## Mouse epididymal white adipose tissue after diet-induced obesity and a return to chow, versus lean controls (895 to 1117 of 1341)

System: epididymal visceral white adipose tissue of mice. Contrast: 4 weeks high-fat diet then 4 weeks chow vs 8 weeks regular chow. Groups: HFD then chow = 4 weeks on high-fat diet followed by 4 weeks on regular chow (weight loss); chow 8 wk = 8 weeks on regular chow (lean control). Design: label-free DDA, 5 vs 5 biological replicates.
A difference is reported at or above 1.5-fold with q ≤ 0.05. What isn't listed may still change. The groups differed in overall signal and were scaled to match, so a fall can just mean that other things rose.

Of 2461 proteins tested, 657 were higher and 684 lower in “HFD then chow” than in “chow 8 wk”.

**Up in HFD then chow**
* Cathepsin Z (Ctsz) — 2.2-fold, 5/5 agree, q=0.008
* Calponin-3 (Cnn3) — 2.2-fold, 5/5 agree, q=0.02
* Adhesion G protein-coupled receptor E5 (Adgre5) — 2.2-fold, 5/5 agree, q=0.001
* Collagen alpha-2(V) chain (Col5a2) — 2.2-fold, 5/5 agree, q=7e-05
* Kelch-like protein 35 (Klhl35) — 2.1-fold, 3/3 agree, q=0.003
* Epidermal growth factor receptor substrate 15 (Eps15) — 2.1-fold, 5/5 agree, q=9e-05
* Phospholipase A-2-activating protein (Plaa) — 2.1-fold, 5/5 agree, q=0.004
* Beta-galactosidase (Glb1) — 2.1-fold, 5/5 agree, q=0.001
* Arf-GAP domain and FG repeat-containing protein 1 (Agfg1) — 2.1-fold, 5/5 agree, q=0.003
* Steryl-sulfatase (Sts) — 2.1-fold, 5/5 agree, q=0.0006
* Stathmin (Stmn1) — 2.1-fold, 5/5 agree, q=0.0008
* Retinol dehydrogenase 11 (Rdh11) — 2.1-fold, 5/5 agree, q=0.05
* Mast cell carboxypeptidase A (Cpa3) — 2.1-fold, 5/5 agree, q=5e-05
* rRNA 2'-O-methyltransferase fibrillarin (Fbl) — 2.1-fold, 5/5 agree, q=0.003
* Signal recognition particle subunit SRP68 (Srp68) — 2.1-fold, 5/5 agree, q=0.008
* Profilin-1 (Pfn1) — 2.1-fold, 5/5 agree, q=2e-06
* UBX domain-containing protein 1 (Ubxn1) — 2.1-fold, 5/5 agree, q=0.003
* Transaldolase (Taldo1) — 2.1-fold, 5/5 agree, q=8e-05
* Eukaryotic translation initiation factor 3 subunit G (Eif3g) — 2.1-fold, 5/5 agree, q=0.0002
* Alpha-actinin-1 (Actn1) — 2.1-fold, 5/5 agree, q=2e-05
* Serine protease HTRA2, mitochondrial (Htra2) — 2.1-fold, 5/5 agree, q=0.01
* CDGSH iron-sulfur domain-containing protein 2 (Cisd2) — 2.1-fold, 5/5 agree, q=0.005
* Tropomyosin alpha-3 chain (Tpm3) — 2.1-fold, 5/5 agree, q=0.0002
* Small nuclear ribonucleoprotein Sm D1 (Snrpd1) — 2.1-fold, 5/5 agree, q=0.0001
* Transcription factor BTF3 (Btf3) — 2.1-fold, 5/5 agree, q=0.03
* Myosin-9 (Myh9) — 2.1-fold, 5/5 agree, q=1e-07
* Splicing factor, proline- and glutamine-rich (Sfpq) — 2.1-fold, 5/5 agree, q=0.0005
* ARF GTPase-activating protein GIT1 (Git1) — 2.1-fold, 5/5 agree, q=0.04
* Exosome RNA helicase MTR4 (Mtrex) — 2.1-fold, 5/5 agree, q=0.04
* Aspartate aminotransferase, mitochondrial (Got2) — 2.1-fold, 5/5 agree, q=0.01
* Far upstream element-binding protein 2 (Khsrp) — 2-fold, 5/5 agree, q=0.0001
* Sorting nexin-12 (Snx12) — 2-fold, 5/5 agree, q=0.007
* WD repeat-containing protein 91 (Wdr91) — 2-fold, 5/5 agree, q=0.04
* Induced myeloid leukemia cell differentiation protein Mcl-1 homolog (Mcl1) — 2-fold, 5/5 agree, q=0.02
* Actin-binding protein WASF2 (Wasf2) — 2-fold, 5/5 agree, q=0.05
* N-acetylglucosamine-6-sulfatase (Gns) — 2-fold, 5/5 agree, q=0.01
* Fibronectin (Fn1) — 2-fold, 5/5 agree, q=6e-06
* RuvB-like 1 (Ruvbl1) — 2-fold, 5/5 agree, q=0.05
* DnaJ homolog subfamily C member 3 (Dnajc3) — 2-fold, 5/5 agree, q=0.004
* Phosphoenolpyruvate carboxykinase [GTP], mitochondrial (Pck2) — 2-fold, 5/5 agree, q=0.04
* Isobutyryl-CoA dehydrogenase, mitochondrial (Acad8) — 2-fold, 5/5 agree, q=0.002
* Nischarin (Nisch) — 2-fold, 5/5 agree, q=0.03
* 116 kDa U5 small nuclear ribonucleoprotein component (Eftud2) — 2-fold, 5/5 agree, q=0.0007
* Probable ATP-dependent RNA helicase DDX5 (Ddx5) — 2-fold, 5/5 agree, q=1e-05
* Pre-mRNA-processing factor 19 (Prpf19) — 2-fold, 5/5 agree, q=0.001
* Matrin-3 (Matr3) — 2-fold, 5/5 agree, q=9e-05
* Hsp90 co-chaperone Cdc37 (Cdc37) — 2-fold, 5/5 agree, q=0.002
* Protein ERGIC-53 (Lman1) — 2-fold, 5/5 agree, q=0.003
* Vacuolar protein sorting-associated protein 4B (Vps4b) — 2-fold, 5/5 agree, q=0.004
* Signal recognition particle subunit SRP54 (Srp54) — 2-fold, 5/5 agree, q=0.004
* Growth factor receptor-bound protein 2 (Grb2) — 2-fold, 5/5 agree, q=0.01
* Endoplasmic reticulum chaperone BiP (Hspa5) — 2-fold, 5/5 agree, q=8e-07
* Vesicle transport through interaction with t-SNAREs homolog 1B (Vti1b) — 2-fold, 5/5 agree, q=0.03
* Serine/arginine-rich splicing factor 1 (Srsf1) — 2-fold, 5/5 agree, q=0.009
* Sorting nexin-17 (Snx17) — 1.9-fold, 4/5 agree, q=0.03
* Lysophosphatidylserine lipase ABHD12 (Abhd12) — 1.9-fold, 5/5 agree, q=0.003
* Transmembrane 9 superfamily member 2 (Tm9sf2) — 1.9-fold, 5/5 agree, q=0.01
* Actin-related protein 2/3 complex subunit 2 (Arpc2) — 1.9-fold, 5/5 agree, q=7e-06
* Osteoclast-stimulating factor 1 (Ostf1) — 1.9-fold, 5/5 agree, q=0.0001
* Large ribosomal subunit protein eL24 (Rpl24) — 1.9-fold, 5/5 agree, q=0.001
* Interleukin enhancer-binding factor 2 (Ilf2) — 1.9-fold, 5/5 agree, q=0.006
* Dipeptidyl peptidase 9 (Dpp9) — 1.9-fold, 5/5 agree, q=0.009
* Myosin light polypeptide 6 (Myl6) — 1.9-fold, 5/5 agree, q=0.0002
* Crk-like protein (Crkl) — 1.9-fold, 5/5 agree, q=0.02
* PRA1 family protein 3 (Arl6ip5) — 1.9-fold, 5/5 agree, q=0.0004
* Phenylalanine--tRNA ligase alpha subunit (Farsa) — 1.9-fold, 5/5 agree, q=0.0006
* DNA-directed RNA polymerases I, II, and III subunit RPABC3 (Polr2h) — 1.9-fold, 5/5 agree, q=0.008
* Charged multivesicular body protein 4b (Chmp4b) — 1.8-fold, 5/5 agree, q=0.002
* Host cell factor 1 (Hcfc1) — 1.8-fold, 5/5 agree, q=0.009
* Endoplasmin (Hsp90b1) — 1.8-fold, 5/5 agree, q=3e-06
* Ezrin (Ezr) — 1.8-fold, 5/5 agree, q=0.0003
* Rho-related GTP-binding protein RhoG (Rhog) — 1.8-fold, 5/5 agree, q=0.004
* AP-1 complex subunit mu-1 (Ap1m1) — 1.8-fold, 4/5 agree, q=0.02
* Tripeptidyl-peptidase 2 (Tpp2) — 1.8-fold, 5/5 agree, q=0.001
* Synaptosomal-associated protein 29 (Snap29) — 1.8-fold, 5/5 agree, q=0.003
* Small ribosomal subunit protein eS19 (Rps19) — 1.8-fold, 5/5 agree, q=6e-05
* Protein sel-1 homolog 1 (Sel1l) — 1.8-fold, 5/5 agree, q=0.007
* Glycolipid transfer protein (Gltp) — 1.8-fold, 5/5 agree, q=0.002
* Inosine-5'-monophosphate dehydrogenase 2 (Impdh2) — 1.8-fold, 5/5 agree, q=0.001
* Splicing factor 3A subunit 3 (Sf3a3) — 1.8-fold, 5/5 agree, q=0.04
* Cofilin-1 (Cfl1) — 1.8-fold, 5/5 agree, q=4e-06
* 26S proteasome non-ATPase regulatory subunit 4 (Psmd4) — 1.8-fold, 5/5 agree, q=0.005
* Ras GTPase-activating protein-binding protein 1 (G3bp1) — 1.8-fold, 5/5 agree, q=0.009
* Nucleoprotein TPR (Tpr) — 1.8-fold, 5/5 agree, q=0.002
* Probable ATP-dependent RNA helicase DDX17 (Ddx17) — 1.8-fold, 5/5 agree, q=0.003
* General vesicular transport factor p115 (Uso1) — 1.8-fold, 5/5 agree, q=0.01
* Sorting nexin-2 (Snx2) — 1.8-fold, 5/5 agree, q=0.0001
* Prolow-density lipoprotein receptor-related protein 1 (Lrp1) — 1.8-fold, 5/5 agree, q=6e-05
* Annexin A3 (Anxa3) — 1.8-fold, 5/5 agree, q=1e-05
* Pre-mRNA-splicing factor SPF27 (Bcas2) — 1.8-fold, 5/5 agree, q=0.003
* Prefoldin subunit 2 (Pfdn2) — 1.8-fold, 5/5 agree, q=0.008
* Histone-binding protein RBBP7 (Rbbp7) — 1.8-fold, 5/5 agree, q=0.0005
* Twinfilin-1 (Twf1) — 1.8-fold, 5/5 agree, q=0.001
* GMP synthase [glutamine-hydrolyzing] (Gmps) — 1.8-fold, 5/5 agree, q=0.05
* Protein LYRIC (Mtdh) — 1.8-fold, 5/5 agree, q=0.007
* Alanine--tRNA ligase, cytoplasmic (Aars1) — 1.8-fold, 5/5 agree, q=4e-05
* Heterogeneous nuclear ribonucleoprotein M (Hnrnpm) — 1.8-fold, 5/5 agree, q=6e-05
* Mimecan (Ogn) — 1.8-fold, 5/5 agree, q=6e-05
* Serine/threonine-protein kinase PAK 2 (Pak2) — 1.8-fold, 5/5 agree, q=0.0003
* Protein disulfide-isomerase A3 (Pdia3) — 1.8-fold, 5/5 agree, q=3e-06
* Coiled-coil and C2 domain-containing protein 1B (Cc2d1b) — 1.8-fold, 5/5 agree, q=0.03
* Small ribosomal subunit protein uS2 (Rpsa) — 1.8-fold, 5/5 agree, q=0.004
* Signal transducer and activator of transcription 3 (Stat3) — 1.8-fold, 5/5 agree, q=0.01
* Syntaxin-12 (Stx12) — 1.8-fold, 5/5 agree, q=0.001
* eIF5-mimic protein 2 (Bzw1) — 1.7-fold, 5/5 agree, q=0.04
* Lumican (Lum) — 1.7-fold, 5/5 agree, q=0.0002
* N-acetylneuraminate-9-phosphate synthase (Nans) — 1.7-fold, 5/5 agree, q=0.01
* Eukaryotic translation initiation factor 3 subunit C (Eif3c) — 1.7-fold, 5/5 agree, q=0.003
* Eukaryotic initiation factor 4A-I (Eif4a1) — 1.7-fold, 5/5 agree, q=5e-06
* Phosphatidylinositol-binding clathrin assembly protein (Picalm) — 1.7-fold, 5/5 agree, q=0.001
* Large ribosomal subunit protein P2 (Rplp2) — 1.7-fold, 5/5 agree, q=0.0005
* Valine--tRNA ligase (Vars1) — 1.7-fold, 5/5 agree, q=0.0005

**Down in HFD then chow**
* Filamin A-interacting protein 1-like (Filip1l) — 2.3-fold, 5/5 agree, q=0.04
* Laminin subunit gamma-1 (Lamc1) — 2.3-fold, 5/5 agree, q=7e-07
* Mitochondrial dicarboxylate carrier (Slc25a10) — 2.3-fold, 5/5 agree, q=8e-07
* Hydroxyacyl-coenzyme A dehydrogenase, mitochondrial (Hadh) — 2.3-fold, 5/5 agree, q=8e-06
* Cytochrome c, somatic (Cycs) — 2.3-fold, 5/5 agree, q=6e-05
* Acyl-CoA-binding protein (Dbi) — 2.3-fold, 5/5 agree, q=2e-05
* Cytochrome b-c1 complex subunit 7 (Uqcrb) — 2.3-fold, 5/5 agree, q=0.002
* von Willebrand factor A domain-containing protein 8 (Vwa8) — 2.3-fold, 5/5 agree, q=0.0007
* Transducin beta-like protein 2 (Tbl2) — 2.3-fold, 5/5 agree, q=0.002
* Lactoylglutathione lyase (Glo1) — 2.3-fold, 5/5 agree, q=1e-05
* Very-long-chain enoyl-CoA reductase (Tecr) — 2.3-fold, 5/5 agree, q=0.008
* Dipeptidyl peptidase 4 (Dpp4) — 2.3-fold, 5/5 agree, q=0.03
* Lipoma-preferred partner homolog (Lpp) — 2.3-fold, 5/5 agree, q=0.006
* Epiplakin (Eppk1) — 2.3-fold, 5/5 agree, q=0.02
* Regulator of microtubule dynamics protein 1 (Rmdn1) — 2.3-fold, 5/5 agree, q=0.0005
* Ras-related protein Ral-A (Rala) — 2.3-fold, 5/5 agree, q=0.03
* Serum amyloid P-component (Apcs) — 2.3-fold, 5/5 agree, q=0.01
* Huntingtin-interacting protein 1 (Hip1) — 2.3-fold, 5/5 agree, q=4e-05
* Calcineurin B homologous protein 1 (Chp1) — 2.3-fold, 5/5 agree, q=3e-06
* Cytoglobin (Cygb) — 2.3-fold, 5/5 agree, q=0.04
* Transthyretin (Ttr) — 2.3-fold, 5/5 agree, q=4e-06
* Disintegrin and metalloproteinase domain-containing protein 17 (Adam17) — 2.3-fold, 5/5 agree, q=0.002
* Medium-chain acyl-CoA ligase ACSF2, mitochondrial (Acsf2) — 2.3-fold, 5/5 agree, q=0.007
* Isochorismatase domain-containing protein 1 (Isoc1) — 2.3-fold, 5/5 agree, q=0.0001
* Oxaloacetate tautomerase Fahd2a, mitochondrial (Fahd2a) — 2.3-fold, 5/5 agree, q=0.004
* NADH dehydrogenase [ubiquinone] iron-sulfur protein 2, mitochondrial (Ndufs2) — 2.3-fold, 5/5 agree, q=0.0003
* Collagen alpha-1(XVIII) chain (Col18a1) — 2.3-fold, 5/5 agree, q=0.0001
* Alpha-1-antitrypsin 1-1 (Serpina1a) — 2.3-fold, 5/5 agree, q=3e-05
* 2,4-dienoyl-CoA reductase [(3E)-enoyl-CoA-producing], mitochondrial (Decr1) — 2.2-fold, 5/5 agree, q=3e-06
* Malate dehydrogenase, cytoplasmic (Mdh1) — 2.2-fold, 5/5 agree, q=2e-06
* Guanine nucleotide-binding protein G(o) subunit alpha (Gnao1) — 2.2-fold, 2/2 agree, q=0.03
* Syntaxin-2 (Stx2) — 2.2-fold, 5/5 agree, q=0.004
* Transgelin (Tagln) — 2.2-fold, 5/5 agree, q=0.005
* Translationally-controlled tumor protein (Tpt1) — 2.2-fold, 5/5 agree, q=1e-06
* Paladin (Pald1) — 2.2-fold, 5/5 agree, q=0.01
* Cytochrome b-c1 complex subunit 8 (Uqcrq) — 2.2-fold, 4/4 agree, q=0.0003
* Prostaglandin E synthase 2 (Ptges2) — 2.2-fold, 5/5 agree, q=0.01
* Murinoglobulin-1 (Mug1) — 2.2-fold, 5/5 agree, q=2e-05
* Ataxin-10 (Atxn10) — 2.2-fold, 5/5 agree, q=0.01
* Hemopexin (Hpx) — 2.2-fold, 5/5 agree, q=0.0002
* Enoyl-CoA delta isomerase 1, mitochondrial (Eci1) — 2.2-fold, 5/5 agree, q=3e-06
* Succinate dehydrogenase [ubiquinone] flavoprotein subunit, mitochondrial (Sdha) — 2.2-fold, 5/5 agree, q=7e-06
* Latent-transforming growth factor beta-binding protein 4 (Ltbp4) — 2.2-fold, 4/5 agree, q=0.02
* GDH/6PGL endoplasmic bifunctional protein (H6pd) — 2.1-fold, 5/5 agree, q=2e-05
* Small glutamine-rich tetratricopeptide repeat-containing protein alpha (Sgta) — 2.1-fold, 5/5 agree, q=5e-05
* Flotillin-1 (Flot1) — 2.1-fold, 5/5 agree, q=0.004
* Mitochondrial import receptor subunit TOM70 (Tomm70) — 2.1-fold, 5/5 agree, q=0.006
* ADP-sugar pyrophosphatase (Nudt5) — 2.1-fold, 5/5 agree, q=0.02
* Adipocyte plasma membrane-associated protein (Apmap) — 2.1-fold, 5/5 agree, q=3e-06
* Solute carrier family 25 member 3 (Slc25a3) — 2.1-fold, 5/5 agree, q=0.008
* Purine nucleoside phosphorylase (Pnp) — 2.1-fold, 5/5 agree, q=0.0008
* 3-hydroxyacyl-CoA dehydrogenase type-2 (Hsd17b10) — 2.1-fold, 5/5 agree, q=0.0001
* Eukaryotic initiation factor 4A-II (Eif4a2) — 2.1-fold, 5/5 agree, q=7e-05
* NADH dehydrogenase [ubiquinone] 1 alpha subcomplex subunit 12 (Ndufa12) — 2.1-fold, 5/5 agree, q=0.01
* Peroxisomal multifunctional enzyme type 2 (Hsd17b4) — 2.1-fold, 5/5 agree, q=1e-05
* Ethylmalonyl-CoA decarboxylase (Echdc1) — 2.1-fold, 5/5 agree, q=2e-05
* Zinc-alpha-2-glycoprotein (Azgp1) — 2.1-fold, 5/5 agree, q=0.04
* Isocitrate dehydrogenase [NADP], mitochondrial (Idh2) — 2.1-fold, 5/5 agree, q=8e-05
* RNA-binding protein 25 (Rbm25) — 2.1-fold, 5/5 agree, q=0.0005
* Acetyl-coenzyme A synthetase, cytoplasmic (Acss2) — 2.1-fold, 5/5 agree, q=0.0003
* Pyruvate dehydrogenase E1 component subunit alpha, somatic form, mitochondrial (Pdha1) — 2.1-fold, 5/5 agree, q=7e-05
* Protein S100-A11 (S100a11) — 2.1-fold, 5/5 agree, q=1e-05
* Apolipoprotein A-IV (Apoa4) — 2.1-fold, 5/5 agree, q=0.0002
* ATP synthase F(0) complex subunit k, mitochondrial (Atp5mk) — 2.1-fold, 5/5 agree, q=0.003
* Citrate synthase, mitochondrial (Cs) — 2.1-fold, 5/5 agree, q=6e-06
* Hsc70-interacting protein (St13) — 2.1-fold, 5/5 agree, q=0.002
* Electron transfer flavoprotein subunit alpha, mitochondrial (Etfa) — 2.1-fold, 5/5 agree, q=2e-05
* Cytosol aminopeptidase (Lap3) — 2.1-fold, 5/5 agree, q=0.0004
* Elastin (Eln) — 2.1-fold, 5/5 agree, q=0.02
* Apolipoprotein E (Apoe) — 2.1-fold, 5/5 agree, q=5e-05
* RNA-binding protein with multiple splicing (Rbpms) — 2.1-fold, 5/5 agree, q=0.004
* Immunoglobulin-binding protein 1 (Igbp1) — 2.1-fold, 4/5 agree, q=0.02
* Serine/threonine-protein phosphatase 2A activator (Ptpa) — 2.1-fold, 5/5 agree, q=5e-06
* Cysteine-rich protein 2 (Crip2) — 2-fold, 5/5 agree, q=0.01
* Acylphosphatase-1 (Acyp1) — 2-fold, 5/5 agree, q=0.003
* 2-iminobutanoate/2-iminopropanoate deaminase (Rida) — 2-fold, 5/5 agree, q=0.03
* GTPase IMAP family member 4 (Gimap4) — 2-fold, 5/5 agree, q=0.002
* Guanine nucleotide-binding protein G(i) subunit alpha-2 (Gnai2) — 2-fold, 5/5 agree, q=7e-05
* NADH dehydrogenase [ubiquinone] iron-sulfur protein 3, mitochondrial (Ndufs3) — 2-fold, 5/5 agree, q=8e-05
* Extended synaptotagmin-2 (Esyt2) — 2-fold, 5/5 agree, q=0.0002
* Alpha-aminoadipic semialdehyde dehydrogenase (Aldh7a1) — 2-fold, 5/5 agree, q=0.009
* Polypeptide N-acetylgalactosaminyltransferase 2 (Galnt2) — 2-fold, 5/5 agree, q=0.0009
* Ester hydrolase C11orf54 homolog (Q91V76) — 2-fold, 5/5 agree, q=0.0009
* Isoaspartyl peptidase/L-asparaginase (Asrgl1) — 2-fold, 5/5 agree, q=0.04
* Transmembrane protein 33 (Tmem33) — 2-fold, 5/5 agree, q=0.002
* ATP synthase F(0) complex subunit g, mitochondrial (Atp5mg) — 2-fold, 5/5 agree, q=0.0002
* Long-chain-fatty-acid--CoA ligase 1 (Acsl1) — 2-fold, 5/5 agree, q=2e-07
* Fumarate hydratase, mitochondrial (Fh) — 2-fold, 5/5 agree, q=1e-06
* Methylthioribose-1-phosphate isomerase (Mri1) — 2-fold, 5/5 agree, q=0.009
* Succinate--CoA ligase [GDP-forming] subunit beta, mitochondrial (Suclg2) — 2-fold, 5/5 agree, q=0.0008
* TSC22 domain family protein 1 (Tsc22d1/Tsc22d2) — 2-fold, 4/4 agree, q=0.03
* Mitochondrial carrier homolog 2 (Mtch2) — 2-fold, 5/5 agree, q=9e-05
* Cofilin-2 (Cfl2) — 2-fold, 5/5 agree, q=0.01
* L-lactate dehydrogenase A chain (Ldha) — 2-fold, 5/5 agree, q=9e-07
* Sodium/potassium-transporting ATPase subunit alpha-2 (Atp1a2) — 2-fold, 5/5 agree, q=1e-05
* Peroxisomal acyl-coenzyme A oxidase 1 (Acox1) — 2-fold, 5/5 agree, q=0.0001
* Hexokinase-2 (Hk2) — 2-fold, 5/5 agree, q=7e-05
* Peroxiredoxin-2 (Prdx2) — 2-fold, 5/5 agree, q=0.002
* Cadherin-13 (Cdh13) — 2-fold, 5/5 agree, q=6e-05
* Rho GTPase-activating protein 18 (Arhgap18) — 2-fold, 5/5 agree, q=0.02
* Hypoxanthine-guanine phosphoribosyltransferase (Hprt1) — 2-fold, 5/5 agree, q=0.0002
* Protein RER1 (Rer1) — 2-fold, 5/5 agree, q=0.005
* Thimet oligopeptidase (Thop1) — 2-fold, 5/5 agree, q=0.04
* Src substrate cortactin (Cttn) — 2-fold, 5/5 agree, q=0.01
* Delta(3,5)-Delta(2,4)-dienoyl-CoA isomerase, mitochondrial (Ech1) — 2-fold, 5/5 agree, q=4e-05
* Fetuin-B (Fetub) — 2-fold, 5/5 agree, q=0.0007
* Dehydrogenase/reductase SDR family member 1 (Dhrs1) — 1.9-fold, 5/5 agree, q=0.02
* 26S proteasome non-ATPase regulatory subunit 13 (Psmd13) — 1.9-fold, 5/5 agree, q=0.0006
* MICOS complex subunit Mic60 (Immt) — 1.9-fold, 5/5 agree, q=5e-05
* Tubulointerstitial nephritis antigen-like (Tinagl1) — 1.9-fold, 5/5 agree, q=0.0003
* Alpha-1-antitrypsin 1-2 (Serpina1b) — 1.9-fold, 5/5 agree, q=3e-06